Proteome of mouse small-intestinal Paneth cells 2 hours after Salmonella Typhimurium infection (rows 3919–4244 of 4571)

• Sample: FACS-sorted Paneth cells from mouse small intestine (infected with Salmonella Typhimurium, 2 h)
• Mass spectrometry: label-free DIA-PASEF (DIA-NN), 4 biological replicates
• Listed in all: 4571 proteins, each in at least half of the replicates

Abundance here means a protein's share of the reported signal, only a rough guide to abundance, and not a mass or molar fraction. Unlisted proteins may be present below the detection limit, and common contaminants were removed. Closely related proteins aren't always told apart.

Pold2: 10 ppm; Coq4: 10 ppm; Acot9: 10 ppm; Phyh: 10 ppm; Nipbl: 10 ppm; Nosip: 10 ppm; Kif1c: 10 ppm; Tmem260: 10 ppm; Apoa1: 10 ppm; Nup58: 10 ppm; Hgsnat: 10 ppm; Prmt7: 10 ppm; Trmt1: 10 ppm; Cdcp1: 10 ppm; Vps11: 10 ppm; Scpep1: 10 ppm; Agps: 10 ppm.
Creb1: 10 ppm; B3galt4: 10 ppm; Ddx41: 10 ppm; Epb41l4b: 10 ppm; Sars2: 10 ppm; Smad3: 10 ppm; Smpdl3a: 10 ppm; Ndufaf1: 10 ppm; Sarg: 10 ppm; Ehmt1: 10 ppm; Rnasel: 10 ppm; Zfyve1: 10 ppm; Srbd1: 10 ppm; Ddx31: 10 ppm; Naa40: 10 ppm; Ints11: 10 ppm; Lancl2: 10 ppm.
Ndc1: 10 ppm; Wac: 10 ppm; Cwf19l1: 10 ppm; Ptpmt1: 10 ppm; Aars2: 10 ppm; Ankrd13a: 10 ppm; Parp4: 9.9 ppm; Tgoln1: 9.9 ppm; Cd74: 9.9 ppm; Timmdc1: 9.9 ppm; Mrpl44: 9.9 ppm; Dnajc19: 9.9 ppm; Kiaa2013: 9.9 ppm; Wdr41: 9.9 ppm; Med24: 9.9 ppm; Gipc1: 9.9 ppm; Angel2: 9.8 ppm.
Chchd6: 9.8 ppm; Marchf5: 9.8 ppm; Nol9: 9.8 ppm; Mtmr9: 9.8 ppm; Slc2a1: 9.8 ppm; Ggcx: 9.8 ppm; Pip4p2: 9.8 ppm; Nbn: 9.8 ppm; Entpd7: 9.8 ppm; Nectin2: 9.8 ppm; Mtmr6: 9.8 ppm; Ube2j1: 9.8 ppm; Ppox: 9.7 ppm; Pdk1: 9.7 ppm; Uqcc3: 9.7 ppm; Ikbkb: 9.7 ppm; Chm: 9.7 ppm.
Slc25a16: 9.7 ppm; Wdr7: 9.7 ppm; Mrfap1: 9.7 ppm; Phlda1: 9.7 ppm; Erlin1: 9.7 ppm; Rnf126: 9.7 ppm; Tent4b: 9.7 ppm; Atp2c2: 9.7 ppm; Helb: 9.7 ppm; Tcf25: 9.7 ppm; Sdf2: 9.6 ppm; Mrps25: 9.6 ppm; Pigt: 9.6 ppm; Endod1: 9.6 ppm; Snip1: 9.5 ppm; Timm10b: 9.5 ppm; Mgat4a: 9.5 ppm.
Med12: 9.5 ppm; Manba: 9.5 ppm; Blzf1: 9.5 ppm; Fam76b: 9.5 ppm; Ano7: 9.5 ppm; Ppp1r13l: 9.5 ppm; Fam177a1: 9.4 ppm; Cd44: 9.4 ppm; Uxs1: 9.4 ppm; Snx7: 9.4 ppm; Aoc1: 9.4 ppm; Slc25a42: 9.4 ppm; Card19: 9.4 ppm; Utp20: 9.3 ppm; Bak1: 9.3 ppm; Afp: 9.3 ppm; Hepacam2: 9.3 ppm.
Ube2f: 9.3 ppm; Parl: 9.3 ppm; Dcp1a: 9.3 ppm; Dtymk: 9.3 ppm; Dmbt1: 9.3 ppm; Med16: 9.3 ppm; Bckdhb: 9.3 ppm; Ccpg1: 9.3 ppm; Abhd2: 9.2 ppm; Phf10: 9.2 ppm; Mkrn2: 9.2 ppm; Trmu: 9.2 ppm; Las1l: 9.2 ppm; Tbc1d30: 9.2 ppm; Pmvk: 9.2 ppm; Timm22: 9.2 ppm; Cdkal1: 9.2 ppm.
Tubg1: 9.1 ppm; Utp23: 9.1 ppm; Cox7a1: 9.1 ppm; Nek6: 9.1 ppm; Arhgap5: 9.1 ppm; Zc3hc1: 9 ppm; Flot1: 9 ppm; Mgat5: 9 ppm; Pip4p1: 9 ppm; Parp16: 9 ppm; Ntmt1: 9 ppm; Nelfcd: 9 ppm; Polr3b: 9 ppm; Pcm1: 9 ppm; Txndc15: 9 ppm; Nr3c1: 9 ppm; Amdhd2: 9 ppm.
Tmub2: 8.9 ppm; Itpk1: 8.9 ppm; Jak1: 8.9 ppm; Pola1: 8.9 ppm; Atad2: 8.9 ppm; Man1b1: 8.9 ppm; Vps41: 8.9 ppm; Dmac2l: 8.9 ppm; Patl1: 8.9 ppm; Aatf: 8.8 ppm; Atp6v0a2: 8.8 ppm; Uhrf2: 8.8 ppm; Derl3: 8.8 ppm; Kdm3b: 8.8 ppm; Abcc4: 8.8 ppm; Tbc1d10b: 8.7 ppm; Cobl: 8.7 ppm.
Rere: 8.7 ppm; Ncor1: 8.7 ppm; App: 8.7 ppm; Rbm12b2: 8.7 ppm; Senp3: 8.7 ppm; Tyms: 8.7 ppm; S100a14: 8.7 ppm; Bid: 8.7 ppm; Tmprss2: 8.6 ppm; Specc1: 8.6 ppm; Tspan15: 8.6 ppm; Grtp1: 8.6 ppm; Hpf1: 8.6 ppm; Ddx56: 8.6 ppm; Nubp2: 8.6 ppm; Rps6kb2: 8.6 ppm; Pex11g: 8.6 ppm.
Lamtor5: 8.6 ppm; Arl6ip6: 8.5 ppm; Ppp1r37: 8.5 ppm; Isy1: 8.5 ppm; Pard3: 8.5 ppm; Vps26c: 8.5 ppm; Khdc4: 8.5 ppm; Cyth2: 8.5 ppm; Retsat: 8.5 ppm; Chmp4c: 8.5 ppm; Ermp1: 8.4 ppm; Serinc1: 8.4 ppm; Irak4: 8.4 ppm; Slc25a51: 8.4 ppm; Rasa4: 8.4 ppm; Tbc1d23: 8.4 ppm; Anapc7: 8.4 ppm.
Sgpp1: 8.4 ppm; Tk1: 8.4 ppm; Lgalsl: 8.3 ppm; Esf1: 8.3 ppm; Tsen34: 8.3 ppm; Osbpl6: 8.3 ppm; Usp3: 8.3 ppm; Pan3: 8.3 ppm; Fyttd1: 8.3 ppm; Rptor: 8.3 ppm; Taf9: 8.3 ppm; Tbrg1: 8.3 ppm; Ncaph: 8.3 ppm; Atp1b3: 8.3 ppm; Hax1: 8.3 ppm; Pex26: 8.2 ppm; Clic6: 8.2 ppm.
Mrpl35: 8.2 ppm; Zdhhc6: 8.2 ppm; Fads1: 8.2 ppm; Mrpl19: 8.2 ppm; Mrpl1: 8.2 ppm; Rngtt: 8.2 ppm; Slc35f5: 8.2 ppm; Leng8: 8.2 ppm; Pnpla8: 8.2 ppm; Arhgef18: 8.2 ppm; Ankle2: 8.2 ppm; Bcas3: 8.2 ppm; Tmem45b: 8.1 ppm; Cyp4f3: 8.1 ppm; Ubl3: 8.1 ppm; Trmt10c: 8.1 ppm; Ehmt2: 8.1 ppm.
Dpysl3: 8.1 ppm; Dnajb9: 8 ppm; Nqo1: 8 ppm; Morc3: 8 ppm; Hells: 8 ppm; Rbfox2: 8 ppm; Ciao3: 8 ppm; Slc25a4: 8 ppm; Dmxl1: 8 ppm; Ldlr: 8 ppm; Wdr45: 8 ppm; Dqx1: 8 ppm; Utp25: 8 ppm; Setd1a: 8 ppm; Hs1bp3: 8 ppm; Map3k20: 8 ppm; Hira: 8 ppm.
Madd: 7.9 ppm; Ikbkg: 7.9 ppm; Suz12: 7.9 ppm; Cyp2s1: 7.9 ppm; Cd82: 7.9 ppm; Elf3: 7.9 ppm; Sorl1: 7.9 ppm; Riok1: 7.9 ppm; Mtif3: 7.9 ppm; Brd7: 7.9 ppm; Sbf1: 7.9 ppm; Polr1a: 7.9 ppm; Hat1: 7.9 ppm; Pla2g6: 7.8 ppm; Eef1akmt2: 7.8 ppm; Gimap1: 7.8 ppm; Pigo: 7.8 ppm.
Zfpm1: 7.8 ppm; Tdg: 7.8 ppm; MLV-related proviral Env polyprotein (P10404): 7.8 ppm; Rpp38: 7.8 ppm; Hscb: 7.7 ppm; Mars2: 7.7 ppm; Dicer1: 7.7 ppm; Rbm34: 7.7 ppm; Nop9: 7.7 ppm; Sh2d7: 7.7 ppm; Sema4b: 7.7 ppm; Gxylt1: 7.7 ppm; Acsl3: 7.6 ppm; Clasp2: 7.6 ppm; Ints4: 7.6 ppm; Tmem161b: 7.6 ppm; Anapc4: 7.6 ppm.
Nudt19: 7.6 ppm; Flna: 7.6 ppm; Plch1: 7.6 ppm; Tanc1: 7.6 ppm; Gpat3: 7.6 ppm; Rnf5: 7.6 ppm; Tusc3: 7.6 ppm; Cars2: 7.6 ppm; Prkd2: 7.6 ppm; Btbd9: 7.6 ppm; Uncharacterized protein CXorf38 homolog (Q8C5K5): 7.6 ppm; Ces1f: 7.5 ppm; Ces1e: 7.5 ppm; Ugt1a1: 7.5 ppm; Mtmr2: 7.5 ppm; Cactin: 7.5 ppm; Elf1: 7.5 ppm.
Acsl4: 7.5 ppm; Kifc1: 7.5 ppm; Mrps18a: 7.4 ppm; Tor1a: 7.4 ppm; Dop1b: 7.4 ppm; Ppl: 7.4 ppm; Hsd17b2: 7.4 ppm; Exoc6b: 7.4 ppm; Kat8: 7.4 ppm; UPF0598 protein C8orf82 homolog (Q8VE95): 7.4 ppm; Atp11b: 7.4 ppm; Fam135a: 7.4 ppm; Tmem63b: 7.3 ppm; Dyrk1a: 7.3 ppm; Stk16: 7.3 ppm; Tut1: 7.3 ppm; Mrpl10: 7.3 ppm.
Gatb: 7.3 ppm; Nbea: 7.3 ppm; Gtpbp2: 7.3 ppm; Letmd1: 7.2 ppm; Maged1: 7.2 ppm; Decr2: 7.2 ppm; Vars2: 7.2 ppm; Tmprss4: 7.2 ppm; Tbce: 7.2 ppm; Bcs1l: 7.2 ppm; Foxred1: 7.2 ppm; Lpin2: 7.2 ppm; Cyp2j6: 7.2 ppm; Lonp2: 7.2 ppm; Hsdl2: 7.1 ppm; Clcn4: 7.1 ppm; Rph3al: 7.1 ppm.
Fam83f: 7.1 ppm; Flot2: 7.1 ppm; Tmem201: 7.1 ppm.